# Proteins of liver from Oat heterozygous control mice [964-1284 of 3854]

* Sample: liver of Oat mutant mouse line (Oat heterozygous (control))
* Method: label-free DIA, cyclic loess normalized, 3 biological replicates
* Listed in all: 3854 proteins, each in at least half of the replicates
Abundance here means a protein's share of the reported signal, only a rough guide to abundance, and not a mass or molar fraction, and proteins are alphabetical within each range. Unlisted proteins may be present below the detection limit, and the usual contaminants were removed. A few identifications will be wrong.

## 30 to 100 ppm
* Abca4
* Abca6
* Abcb7
* Abce1
* Acadsb
* Acp5
* Acsm3
* Acss3
* Actn1
* Adhfe1
* Adss1
* Afg3l2
* Ahsa1
* Akr1b1
* Alcam
* Aldoa
* Anxa3
* Anxa7
* Ap1b1
* Apmap
* Apoa4
* Apoo
* Apool
* Arl1
* Arpc1a
* Arpc1b
* Arpc5
* As3mt
* Asap2
* Asgr1
* Aspg
* Atg3
* Atl2
* Atl3
* Atp11c
* Atp6v0a1
* Atp6v1b2
* Atp6v1e1
* Auh
* Blmh
* Blvra
* Bpnt1
* Bsg
* Bub3
* C4b
* Cap1
* Caprin1
* Cdc37
* Cdc42
* Cdk9
* Ces1e
* Cfl1
* Clta
* Col12a1
* Cope
* Copg1
* Coro1b
* Cox6c
* Cryl1
* Ctnnb1
* Ctsc
* Cttn
* Cyp2a5
* Cyp2c68
* Cyp2d9
* Cyp4a10
* Dctn2
* Ddx17
* Derl1
* Des
* Dhcr7
* Dhx15
* Dnaja1
* Dnaja3
* Dnajc3
* Dnm1l
* Eef1a2
* Efhd2
* Eif2a
* Eif3d
* Eif3g
* Eif3k
* Eif4a3
* Eif4h
* Eif5
* Eif6
* Eps15
* Esyt1
* Ewsr1
* Fads1
* Fads2
* FAM120A
* Farsa
* Fbl
* Fggy
* Fkbp3
* Fkbp8
* Gaa
* Gamt
* Gars1
* Gart
* Gck
* Gcn1
* Get3
* Gfm1
* Gfus
* Glrx
* Glrx5
* Gmps
* Gnas
* Gpam
* Gpx4
* Grpel1
* Gsdmd
* Gsn
* Gstm4
* Gstm5
* Gys2
* Hars1
* Hdgf
* Hnrnpf
* Hnrnpul2
* Hpgd
* Hprt1
* Hsd17b7
* Hsd3b1
* Hsdl2
* Hspa4l
* Idh3b
* Ighg2b
* Ighg2c
* Impa1
* Iqgap1
* Itgb1
* Iyd
* Kng1
* L2hgdh
* Lancl1
* Lgmn
* Lmnb2
* Lpcat3
* Lpp
* Lsr
* Macroh2a1
* Man2b1
* Map1b
* Map4
* Mars1
* Mat2a
* Matr3
* Mavs
* Mbl2
* Mgll
* Mgst3
* Mia3
* Mif
* Mov10
* Mpc1
* Mri1
* Msmo1
* Msn
* Mtatp8
* Mtnd5
* Mtpn
* Mtrex
* Mtx1
* Mup18
* Mydgf
* Myh14
* Myl12b
* Myl6b
* Napa
* Nat2
* Naxd
* Nceh1
* Ndufa11
* Ndufa12
* Ndufa2
* Ndufa6
* Ndufa8
* Ndufb7
* Ndufb8
* Ndufs4
* Ndufs8
* Ndufv2
* Nme3
* Nomo1
* Nudc
* Nup85
* Pabpc1
* Pacsin2
* Pacsin3
* Pafah1b1
* Pafah2
* Paics
* Parp9
* Parva
* Pctp
* Pcyox1
* Pdcd6
* Pdhx
* Pdlim1
* Pdlim5
* Pdxdc1
* Pex5
* Pfkm
* Picalm
* Pigr
* Plaa
* Plec
* Plg
* Plin2
* Plpbp
* Pmpca
* Ppcs
* Ppp1r7
* Preb
* Prxl2a
* Psmb2
* Psmb4
* Psmd4
* Psmd8
* Ptbp1
* Ptges3
* Pura
* Pycr3
* Pygb
* Rac1
* Ranbp1
* Rbm39
* Rbp1
* Rdh9
* Rer1
* Retsat
* Rhot1
* Rlbp1
* Rmdn2
* Rpl14
* Rpl38
* Rs1
* RTRAF
* Ruvbl2
* Samm50
* Sars1
* Scpep1
* Sec11a
* Sec23ip
* Sec24a
* Sec24c
* Sec63
* Selenbp2
* Selenoo
* Septin2
* Septin7
* Septin9
* Serpina1b
* Sf3b3
* Sfpq
* Sfxn2
* Sfxn3
* Sis
* Slc26a1
* Slc37a4
* Slc4a1
* Slco1a1
* Snrnp200
* Snrnp70
* Snrpb
* Snrpd3
* Sntb1
* Snx3
* Snx5
* Spcs2
* Srp68
* Srprb
* Srrm2
* Srsf2
* Srsf3
* Stat3
* Stoml2
* Strap
* Stxbp1
* Sub1
* Sult1b1
* Syncrip
* Tardbp
* Tfg
* Tmem33
* Tmx1
* Tomm70
* Tpd52l2
* Tpmt
* Tpp1
* Tpt1
* Tubb3
* Tubb6
* Twf1
* Txnl1
* Txnrd2
* Ube2k
* Ube2l3
* Ubr5
* Ubxn1
* Uchl3
* Ufl1
* Umps
* Upb1
* Upf1
* Uqcrh
* Uqcrq
* Urad
* Urod
* Usp14
* Utrn
* Vapb
* Vat1
* Vil1
* Xylb
* Yars1
* Ywhab
* Ywhaq